## Soluble cytoplasmic proteome of exponentially growing Staphylococcus aureus Newman (gel-free SCX fractionation) (rows 1–334 of 1338)

Staphylococcus aureus Newman grown in tryptic soy broth to an optical density of 1 (exponential phase) was disrupted mechanically to obtain soluble cytoplasmic proteins. These were digested in solution with trypsin, and the peptides were separated by strong cation exchange before label-free measurement. The study focused on finding small proteins of up to 100 amino acids.

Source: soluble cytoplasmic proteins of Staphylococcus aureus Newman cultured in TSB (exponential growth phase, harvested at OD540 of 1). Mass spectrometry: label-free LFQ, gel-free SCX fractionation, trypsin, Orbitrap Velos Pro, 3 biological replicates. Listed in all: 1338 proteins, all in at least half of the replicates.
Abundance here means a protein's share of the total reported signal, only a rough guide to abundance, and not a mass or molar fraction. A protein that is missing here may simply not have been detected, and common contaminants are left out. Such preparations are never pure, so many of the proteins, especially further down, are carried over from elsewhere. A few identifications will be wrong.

| Gene or accession | Description | Abundance (ppm) |
| --- | --- | --- |
| gi|151220722 | elongation factor Tu | 30000 |
| gi|151220721 | elongation factor G | 18000 |
| gi|151220953 | glyceraldehyde 3-phosphate dehydrogenase 1 | 17000 |
| gi|151220957 | phosphopyruvate hydratase | 15000 |
| gi|151222298 | alkaline shock protein 23 | 15000 |
| gi|151221379 | elongation factor Ts | 14000 |
| gi|151221804 | pyruvate kinase | 13000 |
| gi|151221174 | dihydrolipoamide dehydrogenase | 11000 |
| gi|151221761 | 50S ribosomal protein L21 | 10000 |
| gi|151220687 | cysteine synthase-like protein | 9100 |
| gi|151220716 | DNA-directed RNA polymerase subunit beta | 8900 |
| gi|151220717 | DNA-directed RNA polymerase subunit beta | 8700 |
| gi|151221466 | transketolase | 8600 |
| gi|151221695 | molecular chaperone DnaK | 8400 |
| gi|151220720 | 30S ribosomal protein S7 | 8300 |
| gi|151222241 | fructose-bisphosphate aldolase | 8100 |
| gi|151221378 | 30S ribosomal protein S2 | 7900 |
| gi|151222352 | 50S ribosomal protein L5 | 7500 |
| gi|151221153 | bifunctional phosphoribosylaminoimidazolecarboxamide formyltransferase/IMP cyclohydrolase | 7200 |
| gi|151221781 | trigger factor | 7200 |
| gi|151222340 | 30S ribosomal protein S13 | 7000 |
| gi|151220592 | inosine-5-monophosphate dehydrogenase | 7000 |
| gi|151221172 | pyruvate dehydrogenase E1 component, beta subunit | 6800 |
| gi|151222358 | 30S ribosomal protein S3 | 6600 |
| gi|151221825 | 30S ribosomal protein S4 | 6600 |
| gi|151220954 | phosphoglycerate kinase | 6500 |
| gi|151220725 | chaperone protein HchA | 6500 |
| gi|151220955 | triosephosphate isomerase | 6400 |
| gi|151220800 | accessory regulator A | 6400 |
| gi|151220676 | 50S ribosomal protein L25/general stress protein Ctc | 6400 |
| gi|151221597 | 30S ribosomal protein S1 | 6300 |
| gi|151222356 | 50S ribosomal protein L29 | 6200 |
| gi|151220584 | alkyl hydroperoxide reductase subunit C | 6200 |
| gi|151221629 | 6-phosphogluconate dehydrogenase | 6000 |
| gi|151221429 | glutamine synthetase | 5600 |
| gi|151222149 | chaperonin GroEL | 5600 |
| gi|151220712 | 50S ribosomal protein L1 | 5500 |
| gi|151222716 | malate:quinone oxidoreductase | 5500 |
| gi|151220673 | regulatory protein SpoVG | 5500 |
| gi|151222361 | 50S ribosomal protein L2 | 5400 |
| gi|151222365 | 30S ribosomal protein S10 | 5400 |
| gi|151221475 | aconitate hydratase | 5400 |
| gi|151222337 | 50S ribosomal protein L17 | 5300 |
| gi|151221173 | branched-chain alpha-keto acid dehydrogenase subunit E2 | 5300 |
| gi|151222049 | aspartyl/glutamyl-tRNA amidotransferase subunit B | 5200 |
| gi|151221594 | DNA-binding protein HU | 5000 |
| gi|151222715 | fructose-1,6-bisphosphate aldolase | 4900 |
| gi|151222332 | 50S ribosomal protein L13 | 4900 |
| gi|151221149 | phosphoribosylformylglycinamidine synthase II | 4900 |
| gi|151221668 | superoxide dismutase Mn/Fe family protein | 4900 |
| gi|151222347 | 30S ribosomal protein S5, partial | 4800 |
| gi|151222349 | 50S ribosomal protein L6 | 4700 |
| gi|151222219 | F0F1 ATP synthase subunit beta | 4500 |
| gi|151221066 | 3-oxoacyl-(acyl-carrier-protein) synthase II | 4500 |
| gi|151220995 | CsbD-like superfamily protein | 4500 |
| gi|151221363 | 50S ribosomal protein L19 | 4400 |
| gi|151221171 | pyruvate dehydrogenase E1 component, alpha subunit | 4300 |
| gi|151221308 | cell division protein FtsZ | 4200 |
| gi|151222363 | 50S ribosomal protein L4 | 4200 |
| gi|151222221 | F0F1 ATP synthase subunit alpha | 4200 |
| gi|151221023 | hypothetical protein NWMN_0811 | 4100 |
| gi|151221949 | hypothetical protein NWMN_1737 | 4100 |
| gi|151222350 | 30S ribosomal protein S8 | 4000 |
| gi|151222338 | DNA-directed RNA polymerase subunit alpha | 4000 |
| gi|151220714 | 50S ribosomal protein L7/L12 | 4000 |
| gi|151222050 | aspartyl/glutamyl-tRNA amidotransferase subunit A | 3900 |
| gi|151221360 | 30S ribosomal protein S16 | 3800 |
| gi|151222413 | dehydrogenase family protein | 3800 |
| gi|151221817 | acetate kinase | 3700 |
| gi|151220693 | pyridoxal biosynthesis lyase PdxS | 3700 |
| gi|151221045 | glucose-6-phosphate isomerase | 3700 |
| gi|151222339 | 30S ribosomal protein S11 | 3700 |
| gi|151221269 | thioredoxin | 3700 |
| gi|151221458 | catalase | 3600 |
| gi|151220713 | 50S ribosomal protein L10 | 3600 |
| gi|151220763 | phosphotransacetylase | 3500 |
| gi|151222069 | putative manganese-dependent inorganic pyrophosphatase | 3500 |
| gi|151222346 | 50S ribosomal protein L30 | 3400 |
| gi|151221162 | phosphoenolpyruvate-protein phosphatase | 3400 |
| gi|151221805 | 6-phosphofructokinase | 3300 |
| gi|151221700 | 30S ribosomal protein S20 | 3300 |
| gi|151222183 | serine-protein kinase RsbW | 3300 |
| gi|151221051 | fumarylacetoacetate hydrolase family protein | 3200 |
| gi|151222817 | cold shock protein CspB | 3200 |
| gi|151222362 | 50S ribosomal protein L23 | 3100 |
| gi|151220388 | L-lactate dehydrogenase | 3100 |
| gi|151221082 | oligoendopeptidase F | 3100 |
| gi|151220569 | 30S ribosomal protein S6 | 3000 |
| gi|151222043 | ferritin | 3000 |
| gi|151220711 | 50S ribosomal protein L11 | 3000 |
| gi|151222345 | 50S ribosomal protein L15 | 2900 |
| gi|151221367 | succinyl-CoA synthetase subunit beta | 2900 |
| gi|151221001 | FeS assembly protein SufB | 2900 |
| gi|151221680 | glycyl-tRNA synthetase | 2800 |
| gi|151221354 | acyl carrier protein | 2800 |
| gi|151220944 | thioredoxin reductase | 2700 |
| gi|151220691 | lysyl-tRNA synthetase | 2700 |
| gi|151221884 | putative translaldolase | 2600 |
| gi|151222359 | 50S ribosomal protein L22 | 2600 |
| gi|151222268 | glucosamine--fructose-6-phosphate aminotransferase | 2600 |
| gi|151220593 | GMP synthase | 2600 |
| gi|151221395 | polynucleotide phosphorylase/polyadenylase | 2600 |
| gi|151221154 | phosphoribosylamine--glycine ligase | 2600 |
| gi|151222058 | adenylosuccinate lyase | 2600 |
| gi|151221739 | hypothetical protein NWMN_1527 | 2600 |
| gi|151221127 | naphthoate synthase | 2600 |
| gi|151222331 | 30S ribosomal protein S9 | 2500 |
| gi|151220728 | branched-chain amino acid aminotransferase | 2500 |
| gi|151221147 | phosphoribosylaminoimidazole-succinocarboxamide synthase | 2500 |
| gi|151221780 | ATP-dependent protease ATP-binding subunit ClpX | 2400 |
| gi|151222658 | 3-hydroxy-3-methylglutaryl coenzyme A synthase | 2400 |
| gi|151221690 | 30S ribosomal protein S21 | 2400 |
| gi|151221784 | 50S ribosomal protein L20 | 2300 |
| gi|151221326 | carbamoyl phosphate synthase large subunit | 2300 |
| gi|151221390 | translation initiation factor IF-2 | 2300 |
| gi|151222229 | serine hydroxymethyltransferase | 2300 |
| gi|151220719 | 30S ribosomal protein S12 | 2300 |
| gi|151222681 | immunodominant antigen A | 2300 |
| gi|151220702 | glutamyl-tRNA synthetase | 2300 |
| gi|151221307 | cell division protein FtsA | 2300 |
| gi|151221515 | ABC transporter ATP-binding protein | 2200 |
| gi|151221819 | thiol peroxidase | 2200 |
| gi|151220889 | hypothetical protein NWMN_0677 | 2200 |
| gi|151220956 | phosphoglyceromutase | 2200 |
| gi|151221844 | hypothetical protein NWMN_1632 | 2200 |
| gi|151221577 | asparaginyl-tRNA synthetase | 2200 |
| gi|151220228 | adenylosuccinate synthetase | 2200 |
| gi|151221148 | phosphoribosylformylglycinamidine synthase I | 2200 |
| gi|151221381 | ribosome recycling factor | 2100 |
| gi|151220583 | alkyl hydroperoxide reductase subunit F | 2100 |
| gi|151220665 | methionyl-tRNA synthetase | 2100 |
| gi|151222274 | phosphoglucosamine mutase | 2100 |
| gi|151221837 | formate--tetrahydrofolate ligase | 2100 |
| gi|151220912 | ribonucleotide-diphosphate reductase subunit alpha | 2100 |
| gi|151221406 | recombinase A | 2000 |
| gi|151220220 | seryl-tRNA synthetase | 2000 |
| gi|151221856 | dipeptidase PepV | 2000 |
| gi|151221348 | hypothetical protein NWMN_1136 | 2000 |
| gi|151221834 | tyrosyl-tRNA synthetase | 2000 |
| gi|151222184 | anti-sigma B factor antagonist | 2000 |
| gi|151222238 | aldehyde dehydrogenase family protein | 2000 |
| gi|151221788 | threonyl-tRNA synthetase | 2000 |
| gi|151221315 | isoleucyl-tRNA synthetase | 2000 |
| gi|151221015 | D-alanine--poly(phosphoribitol) ligase subunit 1 | 1900 |
| gi|151220998 | FeS assembly protein SufD | 1900 |
| gi|151220214 | DNA polymerase III subunit beta | 1800 |
| gi|151220283 | acetoin reductase | 1800 |
| gi|151221958 | hypothetical protein NWMN_1746 | 1800 |
| gi|151221161 | phosphocarrier protein HPr | 1800 |
| gi|151222236 | 50S ribosomal protein L31 type B | 1800 |
| gi|151220791 | arginyl-tRNA synthetase | 1800 |
| gi|151221186 | GTP-binding protein TypA | 1800 |
| gi|151222084 | MHC class II analog protein | 1800 |
| gi|151221377 | transcriptional repressor CodY | 1800 |
| gi|151221624 | glucose-6-phosphate 1-dehydrogenase | 1700 |
| gi|151221388 | transcription elongation factor NusA | 1700 |
| gi|151221770 | valyl-tRNA synthetase | 1700 |
| gi|151222197 | ATP-dependent RNA helicase DEAD box family protein | 1700 |
| gi|151221731 | alanyl-tRNA synthetase | 1700 |
| gi|151221847 | hypothetical protein NWMN_1635 | 1700 |
| gi|151220217 | DNA gyrase A subunit | 1700 |
| gi|151221951 | hypothetical protein NWMN_1739 | 1600 |
| gi|151222150 | co-chaperonin GroES | 1600 |
| gi|151220699 | ATP-dependent Clp protease, ATP-binding subunit ClpC | 1600 |
| gi|151222244 | DNA-directed RNA polymerase subunit delta | 1600 |
| gi|151222357 | 50S ribosomal protein L16 | 1600 |
| gi|151221759 | 50S ribosomal protein L27 | 1600 |
| gi|151221144 | bifunctional 5,10-methylene-tetrahydrofolate dehydrogenase/ 5,10-methylene-tetrahydrofolate cyclohydrolase | 1600 |
| gi|151221645 | elongation factor P | 1500 |
| gi|151222660 | ATP-dependent Clp protease, ATP-binding subunit ClpC | 1500 |
| gi|151222353 | 50S ribosomal protein L24 | 1500 |
| gi|151221368 | succinyl-CoA synthetase subunit alpha | 1500 |
| gi|151222071 | hypothetical protein NWMN_1859 | 1500 |
| gi|151221979 | ThiJ/PfpI family protein | 1500 |
| gi|151220576 | hypothetical protein NWMN_0364 | 1500 |
| gi|151221816 | universal stress protein family protein | 1500 |
| gi|151221786 | translation initiation factor IF-3 | 1400 |
| gi|151220948 | ATP-dependent Clp protease proteolytic subunit | 1400 |
| gi|151222243 | CTP synthetase | 1400 |
| gi|151220724 | 2-amino-3-ketobutyrate coenzyme A ligase | 1400 |
| gi|151221773 | glutamate-1-semialdehyde aminotransferase | 1400 |
| gi|151221938 | RNAIII-activating protein TRAP | 1400 |
| gi|151221568 | hypothetical protein NWMN_1356 | 1400 |
| gi|151222354 | 50S ribosomal protein L14 | 1400 |
| gi|151222692 | hydrolase | 1300 |
| gi|151220327 | hypothetical protein NWMN_0115 | 1300 |
| gi|151222583 | hypothetical protein NWMN_2371 | 1300 |
| gi|151221795 | DNA polymerase I | 1300 |
| gi|151221545 | phosphotransferase system glucose-specific IIA component | 1300 |
| gi|151220867 | MarR family regulatory protein | 1300 |
| gi|151222083 | hypothetical protein NWMN_1871 | 1300 |
| gi|151221396 | RNA-metabolising metallo-beta-lactamase | 1300 |
| gi|151221688 | hypothetical protein NWMN_1476 | 1300 |
| gi|151221353 | 3-oxoacyl-[acyl-carrier protein] reductase | 1300 |
| gi|151221145 | phosphoribosylaminoimidazole carboxylase catalytic subunit | 1300 |
| gi|151220913 | ribonucleotide-diphosphate reductase subunit beta | 1300 |
| gi|151221461 | guanosine 5-monophosphate oxidoreductase | 1300 |
| gi|151222722 | glycine betaine aldehyde dehydrogenase | 1200 |
| gi|151222228 | uracil phosphoribosyltransferase | 1200 |
| gi|151222250 | S-ribosylhomocysteinase | 1200 |
| gi|151222343 | adenylate kinase | 1200 |
| gi|151221036 | cyclophilin type peptidyl-prolyl cis-trans isomerase | 1200 |
| gi|151221863 | leucyl-tRNA synthetase | 1200 |
| gi|151221191 | pyruvate carboxylase | 1200 |
| gi|151221324 | dihydroorotase | 1200 |
| gi|151222650 | pyruvate oxidase | 1200 |
| gi|151221696 | heat shock protein GrpE | 1200 |
| gi|151221151 | phosphoribosylaminoimidazole synthetase | 1200 |
| gi|151221146 | phosphoribosylaminoimidazole carboxylase ATPase subunit | 1200 |
| gi|151220997 | FeS assembly ATPase SufC | 1200 |
| gi|151220567 | GTP-dependent nucleic acid-binding protein EngD | 1200 |
| gi|151220934 | preprotein translocase subunit SecA | 1200 |
| gi|151221385 | prolyl-tRNA synthetase | 1200 |
| gi|151222360 | 30S ribosomal protein S19 | 1100 |
| gi|151221168 | hypothetical protein NWMN_0956 | 1100 |
| gi|151221744 | aspartyl-tRNA synthetase | 1100 |
| gi|151220704 | cysteinyl-tRNA synthetase | 1100 |
| gi|151220755 | phosphomethylpyrimidine kinase | 1100 |
| gi|151222181 | S1 RNA-binding domain-containing protein | 1100 |
| gi|151220590 | xanthine phosphoribosyltransferase | 1100 |
| gi|151220675 | ribose-phosphate pyrophosphokinase | 1100 |
| gi|151222284 | hypothetical protein NWMN_2072 | 1100 |
| gi|151221892 | S-adenosylmethionine synthetase | 1100 |
| gi|151222051 | aspartyl/glutamyl-tRNA amidotransferase subunit C | 1100 |
| gi|151221150 | amidophosphoribosyltransferase | 1100 |
| gi|151220710 | transcription antitermination protein | 1100 |
| gi|151220986 | hypothetical protein NWMN_0774 | 1100 |
| gi|151221134 | bifunctional autolysin precursor | 1100 |
| gi|151221857 | hypothetical protein NWMN_1645 | 1100 |
| gi|151222029 | aminopeptidase PepS | 1100 |
| gi|151222364 | 50S ribosomal protein L3 | 1100 |
| gi|151221053 | coenzyme A disulfide reductase | 1000 |
| gi|151220401 | 2-C-methyl-D-erythritol 4-phosphate cytidylyltransferase | 1000 |
| gi|151220268 | accessory regulator A-like protein | 1000 |
| gi|151221723 | transcription elongation factor GreA | 1000 |
| gi|151222718 | hypothetical protein NWMN_2506 | 1000 |
| gi|151220762 | putative heme peroxidase | 1000 |
| gi|151220895 | anthranilate/para-aminobenzoate synthase component I | 1000 |
| gi|151221643 | acetyl-CoA carboxylase biotin carboxylase subunit | 990 |
| gi|151221799 | isocitrate dehydrogenase | 990 |
| gi|151221380 | uridylate kinase | 980 |
| gi|151222254 | purine nucleoside phosphorylase | 970 |
| gi|151221855 | D-alanine aminotransferase | 940 |
| gi|151222375 | peptidoglycan pentaglycine interpeptide biosynthesis protein | 930 |
| gi|151221646 | proline dipeptidase | 930 |
| gi|151222063 | nicotinate phosphoribosyltransferase | 920 |
| gi|151220973 | cold-shock protein CSD family protein | 920 |
| gi|151222260 | hypothetical protein NWMN_2048 | 910 |
| gi|151220745 | hypothetical protein NWMN_0533 | 910 |
| gi|151221012 | hydrolase | 900 |
| gi|151221314 | hypothetical protein NWMN_1102 | 900 |
| gi|151221941 | Hit-family protein involved in cell-cycle regulation | 900 |
| gi|151221598 | cytidylate kinase | 900 |
| gi|151222216 | UDP-N-acetylglucosamine 1-carboxyvinyltransferase | 890 |
| gi|151220988 | glycine cleavage system protein H | 890 |
| gi|151221498 | methicillin resistance protein FemA | 880 |
| gi|151221812 | universal stress protein family protein | 880 |
| gi|151220940 | HPr kinase/phosphorylase | 870 |
| gi|151221262 | phenylalanyl-tRNA synthetase subunit beta | 860 |
| gi|151220587 | hypothetical protein NWMN_0375 | 860 |
| gi|151221666 | 50S ribosomal protein L33 | 850 |
| gi|151221169 | peptide deformylase | 850 |
| gi|151221376 | ATP-dependent protease ATP-binding subunit HslU | 840 |
| gi|151222062 | NAD synthetase | 840 |
| gi|151220295 | phosphopentomutase | 830 |
| gi|151221808 | NADP-dependent malic enzyme, malate dehydrogenase | 830 |
| gi|151221352 | malonyl CoA-acyl carrier protein transacylase | 830 |
| gi|151220686 | Hsp33-like chaperonin | 830 |
| gi|151220684 | hypoxanthine phosphoribosyltransferase | 830 |
| gi|151221843 | hypothetical protein NWMN_1631 | 820 |
| gi|151221641 | transcription antitermination protein NusB | 810 |
| gi|151221676 | RNA polymerase sigma factor RpoD | 810 |
| gi|151220898 | hypothetical protein NWMN_0686 | 800 |
| gi|151221632 | hypothetical protein NWMN_1420 | 790 |
| gi|151222525 | amino acid ABC transporter amino acid-binding protein | 780 |
| gi|151222348 | 50S ribosomal protein L18 | 770 |
| gi|151221008 | lipoyl synthase | 770 |
| gi|151221372 | DNA topoisomerase I | 760 |
| gi|151221373 | tRNA (uracil-5-)-methyltransferase Gid | 760 |
| gi|151221097 | hypothetical protein NWMN_0885 | 760 |
| gi|151220685 | ATP-dependent metalloprotease FtsH | 760 |
| gi|151222272 | mannitol-1-phosphate 5-dehydrogenase | 750 |
| gi|151221596 | GTP-binding protein EngA | 740 |
| gi|151221017 | D-alanine--poly(phosphoribitol) ligase subunit 2 | 740 |
| gi|151222441 | oxidoreductase, short chain dehydrogenase/reductase family protein | 740 |
| gi|151221651 | glycine dehydrogenase subunit 2 | 730 |
| gi|151221065 | 3-oxoacyl-(acyl carrier protein) synthase III | 730 |
| gi|151220999 | cysteine desulfurase SufS subfamily protein | 720 |
| gi|151221040 | NAD-specific glutamate dehydrogenase | 720 |
| gi|151221663 | glucokinase | 700 |
| gi|151220682 | hypothetical protein NWMN_0470 | 690 |
| gi|151222054 | DNA ligase, NAD-dependent | 680 |
| gi|151221699 | GTP-binding protein LepA | 680 |
| gi|151221841 | catabolite control protein A | 660 |
| gi|151222422 | formate dehydrogenase-like protein | 660 |
| gi|151222708 | 3-methyl-2-oxobutanoate hydroxymethyltransferase | 660 |
| gi|151220431 | hypothetical protein NWMN_0219 | 650 |
| gi|151221691 | hypothetical protein NWMN_1479 | 650 |
| gi|151221298 | hypothetical protein NWMN_1086 | 640 |
| gi|151220589 | hypothetical protein NWMN_0377 | 640 |
| gi|151222527 | phosphoglyceromutase | 640 |
| gi|151222666 | 1-pyrroline-5-carboxylate dehydrogenase | 640 |
| gi|151221525 | major cold-shock protein CspA | 640 |
| gi|151220571 | 30S ribosomal protein S18 | 640 |
| gi|151221347 | hypothetical protein NWMN_1135 | 640 |
| gi|151221057 | ATP-dependent Clp protease, ATP-binding subunit ClpB | 630 |
| gi|151221338 | methionyl-tRNA formyltransferase | 630 |
| gi|151220404 | glycosyl transferase group 2 family protein | 630 |
| gi|151222133 | phage cI-like repressor | 620 |
| gi|151222018 | hypothetical protein NWMN_1806 | 620 |
| gi|151221184 | hypothetical protein NWMN_0972 | 610 |
| gi|151221849 | thioredoxin-like protein | 610 |
| gi|151220850 | hypothetical protein NWMN_0638 | 600 |
| gi|151221968 | glutamate-1-semialdehyde aminotransferase | 600 |
| gi|151222417 | D-isomer specific 2-hydroxyacid dehydrogenase family protein | 600 |
| igr1595 |  | 600 |
| gi|151221967 | bacterioferritin comigratory protein | 590 |
| gi|151222185 | sigma factor sigB regulation protein | 580 |
| gi|151221652 | glycine dehydrogenase subunit 1 | 580 |
| gi|151221078 | tryptophanyl-tRNA synthetase | 570 |
| gi|151221346 | 50S ribosomal protein L28 | 570 |
| gi|151221601 | elastin binding protein | 570 |
| gi|151220733 | hydrolase, haloacid dehalogenase-like protein | 570 |
| gi|151221093 | enoyl-(acyl carrier protein) reductase | 560 |
| gi|151222234 | peptide chain release factor 1 | 560 |
| gi|151220896 | 4-amino-4-deoxychorismate lyase | 560 |
| gi|151221514 | hypothetical protein NWMN_1302 | 560 |
| gi|151221117 | hypothetical protein NWMN_0905 | 550 |
| gi|151220884 | aldo/keto reductase family protein | 550 |
| gi|151221421 | aerobic glycerol-3-phosphate dehydrogenase | 550 |
| gi|151221800 | citrate synthase | 550 |
| gi|151221672 | endonuclease IV | 540 |
| gi|151222240 | UDP-N-acetylglucosamine 1-carboxyvinyltransferase | 530 |
| gi|151222266 | haloacid dehalogenase-like hydrolase | 530 |

EF-Tu leads the list, followed by EF-G, glycolytic enzymes and the stress protein Asp23. The global regulators SarA (accessory regulator A) and SpoVG, and the nucleoid protein HU, also rank among the most abundant proteins.